acds-10, ACaD (ACAD, acyl-CoA Dehydrogenase) Sequence homolog in Caenorhabditis elegans [O01590]

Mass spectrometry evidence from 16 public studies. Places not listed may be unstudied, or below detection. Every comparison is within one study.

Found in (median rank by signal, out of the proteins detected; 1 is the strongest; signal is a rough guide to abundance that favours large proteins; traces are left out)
- intestine	rank 510 of 2100 (1 study)
- young adult	rank 1100 of 5200 (2 studies, 1000 to 1300)
- whole animal	rank 1400 of 5000 (3 studies, 1400 to 2300)
- whole body	rank 1500 of 3500 (2 studies, 1200 to 1700)
- whole organism	rank 2000 of 4500 (5 studies, 1200 to 2500)

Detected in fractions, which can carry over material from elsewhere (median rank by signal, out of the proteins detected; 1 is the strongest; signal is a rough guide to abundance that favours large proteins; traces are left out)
- whole animal, insoluble fraction	rank 1100 of 3900 (1 study)

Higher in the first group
- insoluble fraction of lysate from non-synchronized hsp-17 deletion Caenorhabditis elegans heated at 37 °C | added Sip1 vs no added chaperone | 4.1× (n=4)

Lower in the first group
- insoluble protein aggregates from Caenorhabditis elegans | day 6 vs day 0, wild type | 1.6× (n=3)
- soluble fraction of lysate from non-synchronized hsp-17 deletion Caenorhabditis elegans heated at 37 °C | added Hsp17 vs no added chaperone | 2.5× (n=4)
- soluble fraction of lysate from non-synchronized hsp-17 deletion Caenorhabditis elegans heated at 37 °C | added Sip1 vs no added chaperone | 3.4× (n=4)
- whole 4-day-old adult Caenorhabditis elegans EG1285 unc-47p::GFP GABAergic reporter worms | 200 µg/mL silica nanoparticles vs water mock control | 2.1× (n=6)

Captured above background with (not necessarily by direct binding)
- antiserum co-immunoprecipitations from lysate of mixed-stage Caenorhabditis elegans worms | Hsp16.2 pull-down vs pre-immune serum control, at 20 °C | 4.7× (n=3)
- TurboID proximity-labelling pull-downs from adult Caenorhabditis elegans | TurboID::NPP-14 pull-down vs TurboID::PIE-1 3'UTR control | 2× (n=3)

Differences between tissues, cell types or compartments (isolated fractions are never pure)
- Caenorhabditis elegans | gonad vs intestine, single-worm tissue | 82× lower (n=6)
- Caenorhabditis elegans | gonad vs intestine, tissue pooled from five worms | 95× lower (n=4)
- Caenorhabditis elegans | gonad vs intestine | 47× lower (n=3)